Os05g0103200, Peptidyl-prolyl cis-trans isomerase, Oryza sativa

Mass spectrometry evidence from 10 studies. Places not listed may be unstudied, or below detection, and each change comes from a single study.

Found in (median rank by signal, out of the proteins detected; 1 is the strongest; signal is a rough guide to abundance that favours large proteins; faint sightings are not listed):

- leaf	#130 of 6800 (6 studies, 48 to 360)
- shoot	#110 of 4300 (1 study)
- shoot (Oryza sativa with Rhizoctonia solani)	#120 of 4300 (1 study)
- seedling	#120 of 4200 (1 study)
- leaf (Oryza sativa with Schizotetranychus oryzae)	#46 of 510 (1 study)
- seed	#490 of 6000 (1 study)
- cultured cells	#580 of 1900 (1 study)

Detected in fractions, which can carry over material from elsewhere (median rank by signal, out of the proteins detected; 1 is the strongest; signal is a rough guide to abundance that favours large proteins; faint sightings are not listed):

- mature grain, starch granules	#300 of 1200 (1 study)
- shoot, extracellular vesicles (Oryza sativa with Rhizoctonia solani)	#560 of 3300 (1 study)
- shoot, extracellular vesicles	#610 of 3900 (1 study)